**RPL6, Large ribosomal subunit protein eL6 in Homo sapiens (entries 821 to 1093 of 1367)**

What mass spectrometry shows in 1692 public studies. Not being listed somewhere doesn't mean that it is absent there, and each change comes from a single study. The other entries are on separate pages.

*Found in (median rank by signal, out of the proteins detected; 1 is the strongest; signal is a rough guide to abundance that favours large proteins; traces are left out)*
* Hs68 cells — #410 of 1200 (1 study)
* placenta — #490 of 1600 (3 studies, 390 to 800)
* prefrontal cortex — #870 of 5000 (2 studies, 820 to 910)
* macrophages — #740 of 3600 (2 studies, 200 to 1300)
* skeletal muscle — #570 of 2200 (15 studies, middle half 460 to 770)
* lung fibroblasts on scaffold — #240 of 390 (1 study)
* SNU-475 cells — #400 of 1000 (1 study)
* CD34+ bone marrow cells — #800 of 4100 (1 study)
* NCI-H929 cells — #1200 of 8500 (1 study)
* blood — #740 of 3400 (1 study)
* retinal pigment epithelium — #1100 of 7100 (1 study)
* tumor interstitial fluid — #480 of 1400 (2 studies, 280 to 670)
* saliva (microbial community with Homo sapiens) — #430 of 1100 (1 study)
* femoral artery — #780 of 3600 (1 study)
* premotor cortex — #790 of 3700 (1 study)
* cervix — #280 of 460 (1 study)
* dermal interstitial fluid — #470 of 1300 (1 study)
* dermis — #660 of 2500 (2 studies, 320 to 990)
* mammary xenograft tumor (Homo sapiens with Mus musculus) — #1200 of 8100 (1 study)
* vertebral bone marrow — #360 of 760 (1 study)
* 3D intestinal model (Homo sapiens with Entamoeba histolytica) — #470 of 1200 (1 study)
* retina — #860 of 4100 (2 studies, 660 to 1000)
* temporal cortex — #930 of 4800 (2 studies, 800 to 1100)
* outer foreskin — #330 of 600 (1 study)
* JJN-3 cells — #1200 of 8400 (1 study)
* skeletal muscle organoids — #410 of 920 (1 study)
* lymph node — #620 of 2000 (1 study)
* inner foreskin — #330 of 580 (1 study)
* ABC-1 cells — #800 of 3300 (1 study)
* mature monocyte-derived dendritic cells — #860 of 3800 (1 study)
* SUIT-2.028 cells — #580 of 1700 (1 study)
* midbrain organoids — #930 of 4400 (2 studies, 720 to 1100)
* EBC-1 cells — #1000 of 5000 (2 studies, 310 to 1700)
* sperm — #820 of 3300 (8 studies, middle half 580 to 840)
* SW1710 cells — #720 of 2500 (1 study)
* thrombus — #690 of 2300 (1 study)
* mature monocyte-derived dendritic cells (Homo sapiens with human herpesvirus 1) — #880 of 3800 (1 study)
* perirhinal cortex — #1000 of 4900 (1 study)
* blood neutrophils — #850 of 3500 (10 studies, middle half 740 to 960)
* anus — #730 of 2600 (1 study)
* HFE cells — #600 of 1700 (1 study)
* right atrial appendage — #920 of 3900 (1 study)
* white matter — #810 of 3100 (4 studies, 710 to 900)
* hippocampus — #940 of 4100 (4 studies, 700 to 1100)
* BJ fibroblasts — #730 of 2500 (1 study)
* meningioma — #590 of 1600 (2 studies, 450 to 740)
* tear fluid — #780 of 2700 (6 studies, 560 to 1100)
* skeletal muscle fibers — #690 of 2100 (6 studies, 86 to 810)
* nasal mucosa — #950 of 4000 (1 study)
* cartilage — #380 of 620 (1 study)
* HFF cells infected with parasites (Toxoplasma gondii with Homo sapiens) — #960 of 4000 (1 study)
* temporal artery — #1000 of 4200 (1 study)
* mitral valve — #880 of 3000 (1 study)
* metastatic tumor — #740 of 2100 (1 study)
* medulloblastoma — #1400 of 7700 (2 studies, 140 to 2800)
* appendix — #740 of 2000 (1 study)
* UPMM2 cells — #910 of 3000 (1 study)
* sural nerve — #510 of 920 (1 study)
* semen — #720 of 1800 (1 study)
* temporal lobe — #1000 of 3800 (1 study)
* occipital cortex — #1100 of 3800 (1 study)
* ocular surface — #720 of 1600 (1 study)
* dorsolateral prefrontal cortex — #1000 of 2800 (1 study)
* parietal cortex — #1200 of 3700 (1 study)
* epidermis of skin equivalent — #1200 of 3700 (1 study)
* sputum — #920 of 2200 (2 studies, 440 to 1400)
* oocytes — #860 of 1900 (1 study)
* inner annulus fibrosus — #620 of 970 (1 study)
* uterosacral ligament — #590 of 870 (1 study)
* occipital artery — #1300 of 4200 (1 study)
* HBLAK cells — #980 of 2400 (1 study)
* frontal cortex — #1300 of 3900 (4 studies, 570 to 1500)
* neutrophils — #1100 of 3100 (4 studies, 650 to 1600)
* entorhinal cortex — #1400 of 4800 (1 study)
* outer annulus fibrosus — #800 of 1500 (1 study)
* medulla oblongata — #1200 of 2900 (1 study)
* left ventricle myocardium — #1200 of 2800 (1 study)
* motor cortex — #1200 of 3000 (1 study)
* hepatocyte-like cells — #1300 of 3300 (1 study)
* dental plaque (microbial community with Homo sapiens) — #1300 of 2500 (1 study)
* seminal vesicle — #1100 of 1800 (1 study)
* PANC-1 and stellate cell co-culture — #1400 of 2200 (1 study)
* mammary epithelial and breast cancer cell lines — #2700 of 4300 (1 study)

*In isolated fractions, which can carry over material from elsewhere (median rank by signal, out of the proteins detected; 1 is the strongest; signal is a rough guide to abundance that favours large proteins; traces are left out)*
* fibroblasts, ribosomes — #1 of 400 (1 study)
* HEK293T cells, microsomes — #5 of 6400 (1 study)
* HEK293F cells, sucrose cushion pellet — #9 of 2000 (1 study)
* H1299 cells, nuclear inclusions — #17 of 3300 (1 study)
* rhabdomyosarcoma cells, membranes — #22 of 4500 (1 study)
* HEK293 cells, Sarkosyl-soluble fraction — #20 of 3300 (1 study)
* HEK293 cells, polysome fractions 9-10 — #22 of 2900 (1 study)
* mammary epithelial cells, ribosomes — #13 of 880 (1 study)
* HEK293 cells, polysome fractions 11-20 — #21 of 2300 (1 study)
* MDS-L cells, nucleus — #22 of 2400 (1 study)
* HEK293F cells, cytoplasm — #41 of 5700 (1 study)
* Huh7 cells, cytoplasm — #51 of 5700 (1 study)
* K562 cells, extracellular vesicles — #30 of 1700 (2 studies, 24 to 35)
* RT4 cells, amyloid fraction — #26 of 1300 (1 study)
* Huh7 cells, nucleus — #52 of 4200 (1 study)
* BEAS-2B cells, cytoplasm — #55 of 3800 (1 study)
* BLaER1 cells, chromatin — #63 of 4800 (1 study)
* virions (Zaire ebolavirus with Homo sapiens) — #53 of 3300 (1 study)
* myoblasts, membranes — #52 of 3000 (1 study)
* HEK293F cells, microsomes — #57 of 3500 (1 study)
* BEAS-2B cells, nucleus — #62 of 3600 (1 study)
* engineered vascular tissue, ECM-enriched extract (guanidine) — #92 of 7800 (1 study)
* HEK293F cells, cytosol — #57 of 2900 (1 study)
* MDA-MB-231 cells, nucleus — #74 of 4600 (1 study)
* MIA PaCa-2 cells, membranes — #52 of 2300 (1 study)
* NLF cells, plasma membrane — #74 of 4300 (1 study)
* HCT116 cells, membranes — #66 of 3100 (2 studies, 19 to 110)
* appendix, lysosome-enriched fraction — #55 of 2100 (1 study)
* T128 cells, cell surface — #64 of 2800 (1 study)
* U2OS cells, mitochondria — #56 of 2100 (1 study)
* U-87 MG cells, histones — #22 of 320 (1 study)
* fetal cortex cerebroids, soluble ECM fraction — #69 of 2800 (1 study)
* NCCIT cells, membranes — #76 of 3400 (1 study)
* KE-37 cells, centrosomes — #73 of 3000 (1 study)
* foreskin fibroblasts, cytoplasm — #100 of 5900 (1 study)
* metastatic melanoma tissue, extracellular vesicles — #100 of 6000 (1 study)
* iPSC-derived cardiac fibroblast matrix, decellularized extracellular matrix — #100 of 5700 (1 study)
* SK-BR-3 cells, membranes — #69 of 2500 (1 study)
* AC16 cells, extracellular vesicles — #64 of 2000 (1 study)
* NCI-H358 tumoroids, extracellular matrix extract — #72 of 2500 (1 study)
* IGR37 cells, insoluble secretome fraction — #30 of 420 (1 study)
* SH-SY5Y cells, extracellular neuromelanin-like granules — #65 of 1900 (1 study)
* glioblastoma cells, mitochondria-associated membranes — #130 of 7500 (1 study)
* Huh7 cells, polysomes (Homo sapiens with Poliovirus) — #48 of 990 (1 study)
* HEK293T cells, extracellular vesicles — #74 of 2300 (4 studies, 53 to 160)
* HEK293F cells, nucleus — #110 of 5100 (1 study)
* IMR-5 cells, plasma membrane — #100 of 4500 (1 study)
* MRC-5 cells, membranes — #83 of 2800 (1 study)
* kidney organoids, cellular fraction — #100 of 4100 (1 study)
* Huh7 cells, polysomes — #50 of 990 (1 study)
* U2OS cells, microtubule-enriched residue — #85 of 2800 (1 study)
* endometrial tumor, extracellular vesicles — #48 of 900 (1 study)
* SH-SY5Y cells, plasma membrane — #110 of 4600 (1 study)
* U2OS cells, nucleus — #78 of 2300 (2 studies, 66 to 91)
* Huh7 cells, polysomes (Homo sapiens with Zika virus) — #51 of 960 (1 study)
* PANC-1 cells, cell surface — #63 of 1400 (1 study)
* Huh7 cells, polysomes (Homo sapiens with Dengue virus) — #50 of 880 (1 study)
* endothelial cells, extracellular vesicles — #57 of 1100 (1 study)
* HEK293 cells, exported nanoparticle-condensate complexes — #88 of 2500 (1 study)
* MCF-12F cells, mitochondria — #81 of 2100 (1 study)
* U937 cells, culture medium — #83 of 2100 (1 study)
* 16HBE14o- cells, microvesicles — #110 of 3800 (1 study)
* PNT2 cells, membranes — #100 of 3000 (1 study)
* MDA-MB-231 cells, membranes — #130 of 4300 (1 study)
* U-87 MG cells, extracellular vesicles — #28 of 210 (1 study)
* RPE1 cells, DNA-protein cross-links — #91 of 2200 (1 study)
* U2OS cells, mitochondria-enriched membranes — #120 of 3900 (1 study)
* A549 cells, nucleus — #78 of 1500 (1 study)
* kidney organoids, extracellular matrix — #120 of 3500 (1 study)
* HCT116 cells, nucleoli — #63 of 970 (1 study)
* MT-2 cells, culture medium (Homo sapiens with human T-lymphotropic virus 1) — #59 of 830 (1 study)
* MM.1S cells, cell surface — #110 of 2900 (1 study)
* MDA-MB-231 cells, extracellular vesicles — #92 of 1900 (3 studies, 45 to 540)
* KG-1a cells, SMA-resistant membranes — #110 of 2700 (1 study)
* OMM2.5 cells, extracellular vesicles — #85 of 1600 (1 study)
* foreskin fibroblasts, nucleus — #140 of 4500 (1 study)
* trophectoderm stem cells, cell surface — #70 of 1000 (1 study)
* HCT116 cells, nucleus — #130 of 3100 (4 studies, 75 to 560)
* NGP cells, plasma membrane — #170 of 5500 (1 study)
* Expi293F cells, ribosomes — #48 of 410 (1 study)
* coronary artery endothelial cells, nucleus — #83 of 1200 (1 study)
* vascular smooth muscle cells, extracellular vesicles — #120 of 2300 (2 studies, 81 to 150)
* 16HBE14o- cells, microvesicles (Homo sapiens with Mycobacteroides abscessus) — #160 of 4500 (1 study)
* fibroblasts, mitochondria-enriched membranes — #140 of 3100 (1 study)
* iPSC-derived astrocytes, extracellular vesicles (Homo sapiens with JC polyomavirus) — #150 of 3600 (1 study)
* retina, lysis buffer extract — #170 of 4400 (1 study)
* SK-OV-3 cells, extracellular vesicles — #87 of 1200 (1 study)
* liver, microsomes — #160 of 3800 (1 study)
* OE21 cells, culture medium — #91 of 1200 (1 study)
* HEK293 cells, cytosol — #120 of 2200 (2 studies, 96 to 150)
* PLB-985 cells, extracellular vesicles (Homo sapiens with Aspergillus fumigatus) — #100 of 1500 (1 study)
* NBL-S cells, plasma membrane — #190 of 4800 (1 study)
* pancreatic cancer cell lines, nucleus — #140 of 2800 (1 study)
* colorectal cancer cell lines, culture medium — #170 of 4100 (1 study)
* HEK293T cells, virus-like particles — #26 of 93 (1 study)
* AGS cells, extracellular vesicles — #100 of 1400 (1 study)
* iPSC-derived motor neurons, synaptosomes — #160 of 3300 (1 study)
* SH-SY5Y cells, mitochondria — #150 of 3000 (1 study)
* ARPE-19 cells, early endosomes — #140 of 2600 (1 study)
* fibroblasts, organelles — #220 of 6700 (1 study)
* fibroblasts, organelles (Homo sapiens with Murine respirovirus) — #220 of 6700 (1 study)
* K562 cells, mitochondria soluble fraction — #130 of 2200 (1 study)
* IMR-90 cells, insoluble fraction — #240 of 7300 (1 study)
* lung, insoluble fraction — #100 of 1400 (1 study)
* PLB-985 cells, extracellular vesicles — #110 of 1500 (1 study)
* MOLM-13 cells, mitochondria — #130 of 2100 (1 study)
* ARPE-19 cells, late endosomes — #140 of 2400 (1 study)
* HT-1197 cells, amyloid fraction — #110 of 1500 (1 study)
* HEK293T cells, SDS-insoluble fraction — #48 of 280 (1 study)
* RL95-2 cells, extracellular vesicles — #110 of 1400 (1 study)
* MDA-MB-231 cells, mitochondria — #130 of 2100 (1 study)
* substantia nigra, neuromelanin granules — #120 of 1800 (1 study)
* adipocytes, mitochondria — #140 of 2000 (1 study)
* T47D cells, mitochondria — #140 of 2100 (1 study)
* HEK293 cells, soluble fraction — #200 of 4300 (1 study)
* engineered vascular tissue, soluble extract — #280 of 8100 (1 study)
* SW1353 cells, ribosomes — #60 of 360 (1 study)
* K562 cells, mitochondria insoluble fraction — #160 of 2700 (1 study)
* U2OS cells, chromatin — #190 of 3600 (2 studies, 140 to 240)
* THP-1 macrophages, culture medium — #67 of 430 (1 study)
* MOLM-14 cells, extracellular vesicles — #170 of 2800 (1 study)
* HIPEC cells, extracellular vesicles (Homo sapiens with Human betaherpesvirus 5) — #160 of 2300 (1 study)
* umbilical vein endothelial cells, mitochondria — #180 of 2900 (1 study)
* breast cancer bone metastatic cells, Dact1 condensates — #110 of 1100 (1 study)
* LAPC-4 cells, extracellular vesicles — #260 of 5600 (1 study)
* trophectoderm stem cells, nanovesicles — #160 of 2100 (1 study)
* C-33 A cells, cytoplasm — #170 of 2300 (1 study)
* 16HBE14o- cells, extracellular vesicles — #100 of 830 (1 study)
* cardiac progenitor cells, extracellular vesicles — #100 of 880 (1 study)
* MCF-7 cells, extracellular vesicles — #160 of 2100 (3 studies, 130 to 330)
* neuroblastoma xenograft, plasma membrane — #230 of 4300 (1 study)
* KU812 cells, RNA-binding proteome — #130 of 1400 (1 study)
* HEK293 cells, mitochondria — #190 of 2900 (7 studies, 45 to 380)
* primary NK cells, extracellular vesicles — #150 of 1700 (1 study)
* lung fibroblasts, extracellular matrix — #110 of 850 (1 study)
* 786-O cells, extracellular vesicles — #96 of 690 (1 study)
* SK-N-AS cells, plasma membrane — #240 of 4400 (1 study)
* breast fibroblasts, extracellular vesicles — #120 of 1100 (1 study)
* induced pluripotent stem cells, mitochondria-enriched membranes — #210 of 3300 (1 study)
* HEK293 cells, nucleoplasm — #230 of 3700 (2 studies, 90 to 360)
* SH-SY5Y cells, cell surface — #180 of 2300 (1 study)
* SK-N-BE(2)-C cells, plasma membrane — #260 of 4900 (1 study)
* HCT116 cells, mitochondria — #200 of 2700 (1 study)
* liver, RIPA-insoluble fraction — #150 of 1600 (1 study)
* angular gyrus, sarkosyl-insoluble fraction — #340 of 7500 (1 study)
* cingulate gyrus, sarkosyl-insoluble fraction — #130 of 1100 (1 study)
* lung cancer cell lines, culture medium — #260 of 4100 (1 study)
* prostate cancer cells, culture medium — #240 of 3600 (2 studies, 190 to 290)
* PC-3 cells, extracellular vesicles — #240 of 3600 (1 study)
* SU-DHL-5 cells, chromatin — #240 of 3400 (1 study)
* AGS cells, extracellular vesicles (Homo sapiens with Helicobacter pylori) — #160 of 1600 (1 study)
* Jurkat cells, extracellular vesicles — #220 of 3100 (2 studies, 140 to 310)
* HAP1 cells, mitochondria — #210 of 2700 (1 study)
* HEK293 cells, extracellular vesicles — #110 of 770 (1 study)
* C91/PL cells, virions (Homo sapiens with Human T-lymphotropic virus 1) — #190 of 2100 (1 study)
* cancer-associated fibroblasts, culture medium — #270 of 4100 (1 study)
* SiHa cells, cytoplasm — #200 of 2200 (1 study)
* HEK293T cells, FUS droplets — #210 of 2400 (1 study)
* apoptotic bodies, extracellular vesicles — #200 of 2200 (1 study)
* H1299 cells, extracellular vesicles — #110 of 640 (1 study)
* MDA-MB-231 cells, cytosol — #290 of 4200 (1 study)
* KBM-7 cells, chromatin — #260 of 3200 (1 study)
* pancreatic cancer cell lines, cell surface — #270 of 3600 (1 study)
* SupT1 cells, virions (Homo sapiens with Human immunodeficiency virus 1) — #89 of 370 (1 study)
* HepG2 cells, mitochondria — #190 of 1700 (1 study)
* MDA-MB-231 cells, culture medium — #260 of 3000 (1 study)
* neuroblastoma tumoroids, culture medium — #160 of 1200 (1 study)
* stomach, ultrafiltrate below 10 kDa — #190 of 1700 (1 study)
* HIPEC cells, extracellular vesicles — #220 of 2200 (1 study)
* AMO-1 cells, cell surface — #240 of 2600 (3 studies, 140 to 290)
* BJ fibroblasts, protein aggregates — #190 of 1500 (1 study)
* Ewing sarcoma xenograft tumors, plasma membrane (Homo sapiens with Mus musculus) — #210 of 1800 (1 study)
* HL-60 cells, nucleus — #200 of 1600 (2 studies, 68 to 330)
* HL-60 cells, SMA-resistant membranes — #190 of 1400 (1 study)
* HPDE6-C7 cells, cell-derived extracellular matrix — #120 of 570 (1 study)
* NCI-H358 cells in decellularized lung scaffold, extracellular matrix extract (Homo sapiens with Rattus norvegicus) — #280 of 3000 (1 study)
* pancreatic cancer stem cells, culture medium — #190 of 1400 (1 study)
* Caco-2 cells, membranes — #260 of 2600 (1 study)
* retina, RIPA buffer extract — #350 of 4600 (1 study)
* A549 cells, early endosomes (Homo sapiens with Influenza A virus) — #450 of 7400 (1 study)
* prefrontal cortex, small extracellular vesicles — #120 of 510 (1 study)
* HEK293 cells, chromatin — #350 of 4500 (1 study)
* liver, low-speed pellet — #320 of 3600 (1 study)
* RPE1 cells, chromatin — #370 of 4600 (1 study)
* KM12L4a cells, culture medium — #290 of 2700 (1 study)
* activated naive B cells, cytoplasm — #130 of 560 (1 study)
* natural killer cells, extracellular vesicles — #150 of 700 (1 study)
* glomerulus, extracellular matrix-enriched fraction — #180 of 1100 (1 study)
* vascular smooth muscle cells, extracellular matrix — #120 of 480 (1 study)
* THP-1 macrophages, lipid droplets — #230 of 1600 (1 study)